## EXOSC1, Exosome component 1 in Sus scrofa

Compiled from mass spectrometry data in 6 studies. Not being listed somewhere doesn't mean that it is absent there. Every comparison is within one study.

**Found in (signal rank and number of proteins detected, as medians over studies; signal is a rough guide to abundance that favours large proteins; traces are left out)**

• granulosa cells [#1700 of 4300 (1 study)]
• peripheral blood mononuclear cells [#1800 of 2800 (1 study)]
• pancreatic ductal organoids [#3700 of 8300 (1 study)]
• pancreas [#3600 of 6500 (2 studies, 2700 to 4500)]

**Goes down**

• 6 months vs 0 months old, small-body Lijiang pigs — longissimus dorsi muscle of small-body Lijiang pigs — 2.2-fold (n=3)